== Os08g0562100 (malate dehydrogenase (NADP(+))) in Oryza sativa [Q6YYW3] ==

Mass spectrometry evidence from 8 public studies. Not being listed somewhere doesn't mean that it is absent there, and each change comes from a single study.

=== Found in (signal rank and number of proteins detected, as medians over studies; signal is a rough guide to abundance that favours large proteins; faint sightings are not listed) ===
leaf | rank 250 of 6800 (6 studies, 160 to 1100)
seedling | rank 230 of 4200 (1 study)
shoot (Oryza sativa with Rhizoctonia solani) | rank 500 of 4300 (1 study)
shoot | rank 550 of 4300 (1 study)
leaf (Oryza sativa with Schizotetranychus oryzae) | rank 240 of 510 (1 study)

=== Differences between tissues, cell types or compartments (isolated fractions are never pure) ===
seed vs leaf — Oryza sativa — 12-fold lower (n=3)